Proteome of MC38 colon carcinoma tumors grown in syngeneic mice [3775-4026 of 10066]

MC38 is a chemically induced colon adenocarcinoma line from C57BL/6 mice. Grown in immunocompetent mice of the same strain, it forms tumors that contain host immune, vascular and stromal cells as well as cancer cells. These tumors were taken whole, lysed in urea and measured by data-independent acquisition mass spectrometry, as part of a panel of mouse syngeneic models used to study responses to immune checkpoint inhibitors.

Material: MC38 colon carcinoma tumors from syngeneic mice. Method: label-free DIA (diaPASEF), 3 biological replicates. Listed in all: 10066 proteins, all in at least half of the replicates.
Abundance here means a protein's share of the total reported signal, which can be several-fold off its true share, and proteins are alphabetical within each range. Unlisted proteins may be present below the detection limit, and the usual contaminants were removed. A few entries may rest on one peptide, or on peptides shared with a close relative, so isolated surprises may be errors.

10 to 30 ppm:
• Aamdc – Mth938 domain-containing protein
• Abhd6 – Monoacylglycerol lipase ABHD6
• Abitram – Protein Abitram
• Add1 – Alpha-adducin
• Adnp – Activity-dependent neuroprotector homeobox protein
• Ago1 – Protein argonaute-1
• Akt1 – RAC-alpha serine/threonine-protein kinase
• Alkbh5 – RNA demethylase ALKBH5
• Apoh – Beta-2-glycoprotein 1
• Appl2 – DCC-interacting protein 13-beta
• Arfgap2 – ADP-ribosylation factor GTPase-activating protein 2
• Arhgef10 – Rho guanine nucleotide exchange factor 10
• Ascc3 – Activating signal cointegrator 1 complex subunit 3
• Aspm – Abnormal spindle-like microcephaly-associated protein homolog
• Aspscr1 – Tether containing UBX domain for GLUT4
• Atm – Serine-protein kinase ATM
• Atp7a – Copper-transporting ATPase 1
• Atp9b – Probable phospholipid-transporting ATPase IIB
• Atpaf2 – ATP synthase mitochondrial F1 complex assembly factor 2
• B3galt6 – Beta-1,3-galactosyltransferase 6
• Baz1a – Bromodomain adjacent to zinc finger domain protein 1A
• Bcl7b – B-cell CLL/lymphoma 7 protein family member B
• Bnip2 – BCL2/adenovirus E1B 19 kDa protein-interacting protein 2
• Borcs5 – BLOC-1-related complex subunit 5
• Brat1 – Integrator complex assembly factor BRAT1
• Brcc3 – Lys-63-specific deubiquitinase BRCC36
• Ccdc25 – Coiled-coil domain-containing protein 25
• Cd2ap – CD2-associated protein
• Cd69 – Early activation antigen CD69
• Cd72 – B-cell differentiation antigen CD72
• Cd84 – SLAM family member 5
• Cdc34 – Ubiquitin-conjugating enzyme E2 R1
• Cdkal1 – Threonylcarbamoyladenosine tRNA methylthiotransferase
• Cenpc – Centromere protein C
• Cetn3 – Centrin-3
• Cfb – Complement factor B
• Chaf1a – Chromatin assembly factor 1 subunit A
• Chek1 – Serine/threonine-protein kinase Chk1
• Chmp2b – Charged multivesicular body protein 2b
• Chmp6 – Charged multivesicular body protein 6
• Chuk – Inhibitor of nuclear factor kappa-B kinase subunit alpha
• Ckm – Creatine kinase M-type
• Ckmt2 – Creatine kinase S-type, mitochondrial
• Clcn3 – H(+)/Cl(-) exchange transporter 3
• Clec12a – C-type lectin domain family 12 member A
• Clip1 – CAP-Gly domain-containing linker protein 1
• Clptm1l – Lipid scramblase CLPTM1L
• Cnot9 – CCR4-NOT transcription complex subunit 9
• Cnp – 2',3'-cyclic-nucleotide 3'-phosphodiesterase
• Cog4 – Conserved oligomeric Golgi complex subunit 4
• Copz2 – Coatomer subunit zeta-2
• Coq8b – Atypical kinase COQ8B, mitochondrial
• Cpxm2 – Inactive carboxypeptidase-like protein X2
• Cstf1 – Cleavage stimulation factor subunit 1
• Ctr9 – RNA polymerase-associated protein CTR9 homolog
• Cwc22 – Pre-mRNA-splicing factor CWC22 homolog
• Cwc27 – Spliceosome-associated protein CWC27 homolog
• Ddr2 – Discoidin domain-containing receptor 2
• Dera – Deoxyribose-phosphate aldolase
• Dip2b – Disco-interacting protein 2 homolog B
• Dmd – Dystrophin
• Dnaaf5 – Dynein axonemal assembly factor 5
• Dohh – Deoxyhypusine hydroxylase
• Ehbp1l1 – EH domain-binding protein 1-like protein 1
• Eif4e2 – Eukaryotic translation initiation factor 4E type 2
• Enpp5 – Ectonucleotide pyrophosphatase/phosphodiesterase family member 5
• Epx – Eosinophil peroxidase
• Ercc6l – DNA excision repair protein ERCC-6-like
• Eri1 – 3'-5' exoribonuclease 1
• Exoc2 – Exocyst complex component 2
• F2 – Prothrombin
• Fam114a1 – Protein Noxp20
• Fam20b – Glycosaminoglycan xylosylkinase
• Fbln2 – Fibulin-2
• Fbxw8 – F-box/WD repeat-containing protein 8
• Fut8 – Alpha-(1,6)-fucosyltransferase
• Galk2 – N-acetylgalactosamine kinase
• Gbe1 – 1,4-alpha-glucan-branching enzyme
• Gfm2 – Ribosome-releasing factor 2, mitochondrial
• Gfpt2 – Glutamine--fructose-6-phosphate aminotransferase [isomerizing] 2
• Gigyf2 – GRB10-interacting GYF protein 2
• Git2 – ARF GTPase-activating protein GIT2
• Gle1 – mRNA export factor GLE1
• Glt8d1 – Glycosyltransferase 8 domain-containing protein 1
• Gnl3l – Guanine nucleotide-binding protein-like 3-like protein
• Gosr1 – Golgi SNAP receptor complex member 1
• Gosr2 – Golgi SNAP receptor complex member 2
• Gsk3a – Glycogen synthase kinase-3 alpha
• Gss – Glutathione synthetase
• Gtf2h4 – General transcription factor IIH subunit 4
• Gtpbp1 – GTP-binding protein 1
• Hagh – Hydroxyacylglutathione hydrolase, mitochondrial
• Hal – Histidine ammonia-lyase
• Hmbs – Porphobilinogen deaminase
• Hnrnph2 – Heterogeneous nuclear ribonucleoprotein H2
• Hrob – Homologous recombination OB-fold protein
• Hsd11b1 – 11-beta-hydroxysteroid dehydrogenase 1
• Hsd17b8 – (3R)-3-hydroxyacyl-CoA dehydrogenase
• Htt – Huntingtin
• Hypk – Huntingtin-interacting protein K
• Igf2 – Insulin-like growth factor 2
• Impdh1 – Inosine-5'-monophosphate dehydrogenase 1
• Inpp1 – Inositol polyphosphate 1-phosphatase
• Insr – Insulin receptor
• Irf2bp1 – Interferon regulatory factor 2-binding protein 1
• Itih2 – Inter-alpha-trypsin inhibitor heavy chain H2
• Itprip – Inositol 1,4,5-trisphosphate receptor-interacting protein
• Kcnab2 – Voltage-gated potassium channel subunit beta-2
• Kdm2a – Lysine-specific demethylase 2A
• Lrch3 – DISP complex protein LRCH3
• Lrp4 – Low-density lipoprotein receptor-related protein 4
• Mad1l1 – Mitotic spindle assembly checkpoint protein MAD1
• Maea – E3 ubiquitin-protein transferase MAEA
• Malsu1 – Mitochondrial assembly of ribosomal large subunit protein 1
• Manbal – Protein MANBAL
• Marchf5 – E3 ubiquitin-protein ligase MARCHF5
• Mbd2 – Methyl-CpG-binding domain protein 2
• Mbd3 – Methyl-CpG-binding domain protein 3
• Med1 – Mediator of RNA polymerase II transcription subunit 1
• Mfn2 – Mitofusin-2
• Mpo – Myeloperoxidase
• Mrm1 – rRNA methyltransferase 1, mitochondrial
• Mrpl32 – Large ribosomal subunit protein bL32m
• Mrps10 – Small ribosomal subunit protein uS10m
• mt-Nd2 – NADH-ubiquinone oxidoreductase chain 2
• Mtnd5 – NADH-ubiquinone oxidoreductase chain 5
• Myd88 – Myeloid differentiation primary response protein MyD88
• Myo9b – Unconventional myosin-IXb
• Mzt1 – Mitotic-spindle organizing protein 1
• Nab2 – NGFI-A-binding protein 2
• Nacc1 – Nucleus accumbens-associated protein 1
• Nat2 – Arylamine N-acetyltransferase 2
• Ncf4 – Neutrophil cytosol factor 4
• Ndrg3 – Protein NDRG3
• Ndufa1 – NADH dehydrogenase [ubiquinone] 1 alpha subcomplex subunit 1
• Neu1 – Sialidase-1
• Nf1 – Neurofibromin
• Nfyc – Nuclear transcription factor Y subunit gamma
• Nol9 – Polynucleotide 5'-hydroxyl-kinase NOL9
• Nosip – Nitric oxide synthase-interacting protein
• Nt5c3b – 7-methylguanosine phosphate-specific 5'-nucleotidase
• Nudt4 – Diphosphoinositol polyphosphate phosphohydrolase 2
• Nudt9 – ADP-ribose pyrophosphatase, mitochondrial
• Oaf – Out at first protein homolog
• Ormdl2 – ORM1-like protein 2
• Otud6a – OTU domain-containing protein 6A
• P01647 – Ig kappa chain V-V region HP 124E1
• Parp4 – Protein mono-ADP-ribosyltransferase PARP4
• Pcm1 – Pericentriolar material 1 protein
• Pcnx4 – Pecanex-like protein 4
• Pdpr – Pyruvate dehydrogenase phosphatase regulatory subunit, mitochondrial
• Pelo – Protein pelota homolog
• Pex16 – Peroxisomal membrane protein PEX16
• Piezo1 – Piezo-type mechanosensitive ion channel component 1
• Pigb – GPI alpha-1,2-mannosyltransferase 3
• Pik3c3 – Phosphatidylinositol 3-kinase catalytic subunit type 3
• Pik3cg – Phosphatidylinositol 4,5-bisphosphate 3-kinase catalytic subunit gamma isoform
• Pin4 – Peptidyl-prolyl cis-trans isomerase NIMA-interacting 4
• Pole3 – DNA polymerase epsilon subunit 3
• Polg – DNA polymerase subunit gamma-1
• Polr1b – DNA-directed RNA polymerase I subunit RPA2
• Polr1f – DNA-directed RNA polymerase I subunit RPA43
• Pop4 – Ribonuclease P protein subunit p29
• Ppp1r8 – Nuclear inhibitor of protein phosphatase 1
• Ppp6r3 – Serine/threonine-protein phosphatase 6 regulatory subunit 3
• Prim1 – DNA primase small subunit
• Prkab1 – 5'-AMP-activated protein kinase subunit beta-1
• Prp4k – Serine/threonine-protein kinase PRP4 homolog
• Ptcd2 – Pentatricopeptide repeat-containing protein 2, mitochondrial
• Pter – N-acetyltaurine hydrolase
• Ptma – Prothymosin alpha
• Pusl1 – tRNA pseudouridine synthase-like 1
• Pyhin1 – Pyrin and HIN domain-containing protein 1
• Pym1 – Partner of Y14 and mago
• Q8VE95 – UPF0598 protein C8orf82 homolog
• Qdpr – Dihydropteridine reductase
• R3hdm2 – R3H domain-containing protein 2
• Rabep1 – Rab GTPase-binding effector protein 1
• Rbsn – Rabenosyn-5
• Rcor1 – REST corepressor 1
• Rgs10 – Regulator of G-protein signaling 10
• Rhob – Rho-related GTP-binding protein RhoB
• Rnf14 – E3 ubiquitin-protein ligase RNF14
• Rpa2 – Replication protein A 32 kDa subunit
• Rpp25l – Ribonuclease P protein subunit p25-like protein
• Rpp38 – Ribonuclease P protein subunit p38
• Rptor – Regulatory-associated protein of mTOR
• Rsl24d1 – Probable ribosome biogenesis protein RLP24
• Rtf1 – RNA polymerase-associated protein RTF1 homolog
• Rusf1 – RUS family member 1
• Sbf1 – Myotubularin-related protein 5
• Scd2 – Stearoyl-CoA desaturase 2
• Sec11c – Signal peptidase complex catalytic subunit SEC11C
• Selenoh – Selenoprotein H
• Senp3 – Sentrin-specific protease 3
• Septin6 – Septin-6
• Serhl – Serine hydrolase-like protein
• Skap2 – Src kinase-associated phosphoprotein 2
• Slc30a5 – Proton-coupled zinc antiporter SLC30A5
• Slc39a10 – Zinc transporter ZIP10
• Slmap – Sarcolemmal membrane-associated protein
• Smc5 – Structural maintenance of chromosomes protein 5
• Smg7 – Nonsense-mediated mRNA decay factor SMG7
• Snx30 – Sorting nexin-30
• Soat1 – Sterol O-acyltransferase 1
• Sp110 – Sp110 nuclear body protein
• Ssh3 – Protein phosphatase Slingshot homolog 3
• Stam2 – Signal transducing adapter molecule 2
• Stambp – STAM-binding protein
• Steap1 – STEAP1 protein
• Stk38 – Serine/threonine-protein kinase 38
• Stx6 – Syntaxin-6
• Stxbp2 – Syntaxin-binding protein 2
• Suz12 – Polycomb protein Suz12
• Tacc1 – Transforming acidic coiled-coil-containing protein 1
• Tagln – Transgelin
• Tax1bp1 – Tax1-binding protein 1 homolog
• Tbc1d22a – TBC1 domain family member 22A
• Tbk1 – Serine/threonine-protein kinase TBK1
• Thada – tRNA (32-2'-O)-methyltransferase regulator THADA
• Themis2 – Protein THEMIS2
• Thrb – Thyroid hormone receptor beta
• Timm17a – Mitochondrial import inner membrane translocase subunit Tim17-A
• Tlcd3a – TLC domain-containing protein 3A
• Tmem115 – Transmembrane protein 115
• Tmsb10 – Thymosin beta-10
• Tnni1 – Troponin I, slow skeletal muscle
• Tpcn2 – Two pore channel protein 2
• Trim21 – E3 ubiquitin-protein ligase TRIM21
• Trmt5 – tRNA (guanine(37)-N(1))-methyltransferase
• Tubgcp3 – Gamma-tubulin complex component 3
• Tusc3 – Dolichyl-diphosphooligosaccharide--protein glycosyltransferase subunit TUSC3
• Txnrd2 – Thioredoxin reductase 2, mitochondrial
• Ube2h – Ubiquitin-conjugating enzyme E2 H
• Ube2j1 – Ubiquitin-conjugating enzyme E2 J1
• Ube2q2 – Ubiquitin-conjugating enzyme E2 Q2
• Ube4a – Ubiquitin conjugation factor E4 A
• Ublcp1 – Ubiquitin-like domain-containing CTD phosphatase 1
• Urb1 – Nucleolar pre-ribosomal-associated protein 1
• Utp11 – Probable U3 small nucleolar RNA-associated protein 11
• Vcpip1 – Deubiquitinating protein VCPIP1
• Virma – Protein virilizer homolog
• Vps18 – Vacuolar protein sorting-associated protein 18 homolog
• Wdr4 – tRNA (guanine-N(7)-)-methyltransferase non-catalytic subunit WDR4
• Wdr55 – WD repeat-containing protein 55
• Wdr82 – WD repeat-containing protein 82
• Wipi2 – WD repeat domain phosphoinositide-interacting protein 2
• Wtap – Pre-mRNA-splicing regulator WTAP
• Yrdc – Threonylcarbamoyl-AMP synthase
• Zbtb11 – Zinc finger and BTB domain-containing protein 11
• Znf518b – Zinc finger protein 518B
• Zng1 – Zinc-regulated GTPase metalloprotein activator 1